**GstZ1 – Probable maleylacetoacetate isomerase 1 in Drosophila melanogaster**

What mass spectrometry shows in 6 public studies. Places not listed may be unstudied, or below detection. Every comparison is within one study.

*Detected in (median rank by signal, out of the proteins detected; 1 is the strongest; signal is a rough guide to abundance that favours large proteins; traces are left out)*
• whole body: rank 2800 of 4900 (2 studies, 1700 to 4000)
• prepupa: rank 3300 of 6900 (1 study)
• head: rank 3400 of 5800 (2 studies, 3200 to 3700)
• testis: rank 3700 of 5700 (1 study)

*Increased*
• POLγ exonuclease-deficient mtDNA mutator vs tamas wild-type control — fat body of third instar Drosophila melanogaster larvae — 1.8x (n=4)